## 4-Acetylbutyric acid

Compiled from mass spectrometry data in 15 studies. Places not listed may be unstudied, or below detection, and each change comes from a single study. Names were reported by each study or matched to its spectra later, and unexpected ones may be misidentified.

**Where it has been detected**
* jejunum lumen (Homo sapiens) — 1 study
* blood serum (Homo sapiens) — 1 study
* MOLM-13 cells (Homo sapiens) — 1 study
* intestinal lumen (Homo sapiens) — 1 study
* stool (Homo sapiens) — 1 study
* JHOC-5 cells (Homo sapiens) — 1 study
* gut (Mus musculus) — 1 study
* feces (Mus musculus) — 1 study
* feces (Mus musculus with Bacteroides acidifaciens) — 1 study
* feces (Mus musculus with Clostridia) — 1 study
* feces (Mus musculus with Escherichia coli) — 1 study
* brown adipose tissue (Mus musculus) — 1 study
* cecum (Mus musculus) — 1 study
* cecum (Mus musculus with microbial community) — 1 study
* cecal contents (Mus musculus) — 1 study
* blood plasma (Mus musculus) — 1 study
* 3T3-L1 cells (Mus musculus) — 1 study
* CD8+ T cells (Mus musculus) — 1 study
* gut (microbial community with Mus musculus) — 1 study
* small intestine contents (microbial community with Mus musculus) — 1 study
* cecal contents (microbial community with Mus musculus) — 1 study
* feces (microbial community with Mus musculus) — 1 study

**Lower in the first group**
* MDI differentiation day 2 vs undifferentiated [mouse 3T3-L1 cells]: 2-fold (n=3)
* MDI differentiation day 4 vs undifferentiated [mouse 3T3-L1 cells]: 1.8-fold (n=3)
* MDI differentiation day 8 vs undifferentiated [mouse 3T3-L1 cells]: 2.4-fold (n=3)
* day 7 of differentiation vs day 0, control siRNA [mouse 3T3-L1 cells]: 2.2-fold (n=3)
* G6pd knockout vs G6pd control [activated splenic naive CD8+ T cells from male C57BL/6J mice, cultured with anti-CD3, anti-CD28 and IL-2 for 24 h]: 5.1-fold (n=3)
* FDX2 loss (doxycycline withdrawal for 5 days) vs FDX2 expressed (with doxycycline) [human JHOC5 ovarian cancer cells with doxycycline-inducible FDX2 knockout]: 1.6-fold (n=4)